**Toxoplasma gondii TGGT1_316340, Inner membrane complex protein 22**

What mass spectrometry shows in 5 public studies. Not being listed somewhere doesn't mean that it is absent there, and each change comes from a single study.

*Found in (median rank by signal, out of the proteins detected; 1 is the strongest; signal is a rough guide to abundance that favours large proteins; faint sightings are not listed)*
- tachyzoites: no. 630 of 4400 (3 studies, 560 to 770)
- cultured cells: no. 750 of 2600 (1 study)

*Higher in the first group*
- cultured human cells; Toxoplasma gondii infection vs uninfected: quantified only in infected (n=6)